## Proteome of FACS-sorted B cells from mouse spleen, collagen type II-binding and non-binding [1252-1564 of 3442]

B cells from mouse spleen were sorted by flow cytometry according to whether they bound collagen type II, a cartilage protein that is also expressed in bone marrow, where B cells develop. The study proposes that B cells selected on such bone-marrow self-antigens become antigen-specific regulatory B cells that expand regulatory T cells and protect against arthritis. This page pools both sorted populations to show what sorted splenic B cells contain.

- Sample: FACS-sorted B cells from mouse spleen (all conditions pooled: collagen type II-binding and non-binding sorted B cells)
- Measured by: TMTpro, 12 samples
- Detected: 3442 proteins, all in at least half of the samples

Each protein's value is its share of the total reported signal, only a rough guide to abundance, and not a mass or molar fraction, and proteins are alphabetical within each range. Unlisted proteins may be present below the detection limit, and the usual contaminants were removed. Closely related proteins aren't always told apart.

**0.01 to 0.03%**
- Abcd3
- Ablim1
- Acsl5
- Aimp2
- Aip
- Apmap
- Arhgef2
- Arid1a
- Arl6ip5
- Atp1b3
- Atp5f1d
- Atxn2l
- Bak1
- Bcap29
- Blvrb
- Bnip1
- Bod1l
- Btla
- Bud31
- Bysl
- Cab39
- Capns1
- Caprin1
- Ccdc124
- Ccdc134
- Cd2ap
- Cd2bp2
- Cd37
- Cd40
- Cd48
- Cdc40
- Cdk5rap3
- Cfdp1
- Clpp
- Cmas
- Cnpy3
- Cops2
- Cox7a2
- Crocc
- Csnk2a1
- Csprs
- Cstf1
- Ctnnbl1
- Cul4b
- Cul5
- Cwf19l1
- Cycs
- Cytip
- Dars2
- Ddi2
- Ddx18
- Ddx41
- Ddx42
- Def6
- Denr
- Dffa
- Dido1
- Dnajc7
- Dnm1l
- Ebna1bp2
- Edc4
- Eea1
- Eefsec
- Ehd1
- Ehd4
- Eif3k
- Eif5b
- Eif6
- Eloa
- Epb41
- Erlin2
- Exosc1
- FAM120A
- Fam136a
- Fam98b
- Fcrla
- Fkbp2
- Fkbp5
- Foxp1
- Ftsj3
- Gatad2b
- Gdi1
- Gm2a
- Gmeb2
- Gnas
- Got1
- Gripap1
- Gtpbp1
- Hal
- Hdgfl2
- Hdlbp
- Hint2
- Hm13
- Hmgcl
- Hsd17b10
- Hsd17b11
- Hspa1a/Hspa1b
- Hvcn1
- Ifi203
- Ilkap
- Irag2
- Irak3
- Irf8
- Itgal
- Itpr1
- Kdm1a
- Kmo
- Kynu
- Lamp1
- Lap3
- Ldah
- Ldhb
- Lgals1
- Lman1
- Lsm2
- Lypla1
- M6pr
- Mad2l1
- Man1a1
- Manf
- Maz
- Mboat7
- Mcm6
- Mfap1b/Mfap1a
- Mgst1
- Micos13
- Mphosph6
- Mta1
- Myg1
- Naca
- Nap1l4
- Napg
- Ncf2
- Ndufa10
- Ndufb8
- Ndufv1
- Nek7
- Nfs1
- Nmi
- Nmt1
- Npepps
- Nploc4
- Nt5c
- Nub1
- Nup214
- Nup50
- Osbp
- Oxsr1
- Pafah1b1
- Pak1ip1
- Pax5
- Pcca
- Pccb
- Pcnt
- Pdcd11
- Pdcd5
- Pde6c
- Pdk3
- Pgap1
- Pgm3
- Phf3
- Phf6
- Pik3r4
- Pkn1
- Pkp1
- Pmpca
- Pnpt1
- Polb
- Pold1
- Polr2c
- Ppil4
- Ppp2ca
- Ppp5c
- Ppp6r3
- Prorsd1
- Psmb10
- Psmb4
- Psmb5
- Ptpn11
- Pycard
- Qdpr
- QNG1
- Rab21
- Rab2a
- Rab4b
- Ranbp1
- Rasgrp2
- Rbbp7
- Rbm12
- Rbm4
- Rbm5
- Rcl1
- Rel
- Rfc3
- Rftn1
- Rnf40
- Rpl14
- Rpl34
- Rps12
- Rps19bp1
- Rps21
- Rps6ka5
- Rrp9
- Rrs1
- RtcA
- S100a4
- Sap30bp
- Scaf11
- Scamp3
- Sf3b6
- Sfn
- Sh3bgrl
- Sirt7
- Slc25a13
- Slc25a18/Slc25a22
- Slc3a2
- Slc44a2
- Smc6
- Spcs2
- Srp54
- Ssr1
- Ssr4
- Sting1
- Stk17b
- Stoml2
- Strap
- Strbp
- Stxbp2
- Sugt1
- Syne3
- Tbcb
- Tfeb
- Thop1
- Tm9sf2
- Tmed2
- Tmed9
- Tomm34
- Tox4
- Tpd52l2
- Tpm1
- Tpp2
- Trip12
- Trp53i11
- Tsfm
- Ubap2l
- Ube2l3
- Ubxn7
- Uchl3/Uchl4
- Ugp2
- Ugt2b38
- Usp14
- Utp11
- Utp15
- Vamp3
- Vbp1
- Vrk3
- Wtap
- Xab2
- Xrcc6
- Ybx1
- Ywhab
- Zc3h4

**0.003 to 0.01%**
- Actr1a
- Akap8l
- Ap2m1
- Atad1
- Atxn3
- Cbfb
- Dad1
- Dcaf13
- Dpy30
- Echs1
- Eif3e
- Eif4h
- Ethe1
- Fam76b
- Hck
- Hsd17b8
- Ikbkb
- Irgm1
- Isg15
- Kif2a
- Lrrc47
- Ly9
- Mcm2
- Mia2
- Nceh1
- Ndufa2
- Nipsnap1
- Nup88
- Otc
- Ppp1r10
- Prpf3
- Prps2
- Psmb2
- Q3TQI7 Splicing factor C9orf78 homolog
- Rpia
- Septin2
- Slc25a1
- Snx1
- Stat6
- Sugp1
- Tbc1d15
- Tfg
- Timm10
- Tmem43
- Tsc22d4
- Txnrd1
- Txnrd2
- Ube3a
- Vapb
- Zc3h11a
- Znf622